## Bacteroides thetaiotaomicron BT_1292 Thiol:disulfide interchange protein

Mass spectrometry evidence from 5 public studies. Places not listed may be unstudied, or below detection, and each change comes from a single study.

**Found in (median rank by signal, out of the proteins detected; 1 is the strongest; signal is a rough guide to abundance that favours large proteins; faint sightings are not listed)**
- cultured cells (Bacteroides thetaiotaomicron with Agathobacter rectalis)	#160 of 2000 (1 study)
- cultured cells	#240 of 1900 (4 studies, 140 to 430)

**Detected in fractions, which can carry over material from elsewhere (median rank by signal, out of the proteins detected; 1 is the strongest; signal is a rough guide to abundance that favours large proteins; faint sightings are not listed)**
- cultured cells, membranes	#100 of 3200 (1 study)

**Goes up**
- rokA (glucokinase) deletion vs wild type — whole cells of Bacteroides thetaiotaomicron VPI-5482 — 1.8x (n=5)

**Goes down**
- egg-white protein vs glucose as sole carbon source — Bacteroides thetaiotaomicron VPI-5482 cultures in minimal medium — 1.7x (n=3)
- egg-white protein vs yeast protein as sole carbon source — Bacteroides thetaiotaomicron VPI-5482 cultures in minimal medium — 1.8x (n=4)
- ppGpp0 in rokA deletion vs rokA deletion alone — whole cells of Bacteroides thetaiotaomicron VPI-5482 — 1.5x (n=5)